## I79_008220 (Far upstream element-binding protein 2), Cricetulus griseus

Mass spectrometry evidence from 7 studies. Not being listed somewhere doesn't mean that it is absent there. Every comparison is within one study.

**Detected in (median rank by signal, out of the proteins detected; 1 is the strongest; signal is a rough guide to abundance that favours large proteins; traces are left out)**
- CHO-K1GS cells	no. 130 of 4700 (1 study)
- CHO-K1 cells	no. 200 of 3000 (5 studies, 140 to 540)

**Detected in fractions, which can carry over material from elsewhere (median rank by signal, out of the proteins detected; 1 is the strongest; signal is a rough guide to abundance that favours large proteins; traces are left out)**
- CHO cells, subcellular fractions pooled	no. 380 of 4600 (1 study)
- CHO cells, culture medium	no. 420 of 1400 (1 study)

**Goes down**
- CHO-K1 cells from 2 L bioreactor fed-batch cultivations; day 7 vs day 3 of fed-batch cultivation: 1.7x (n=3)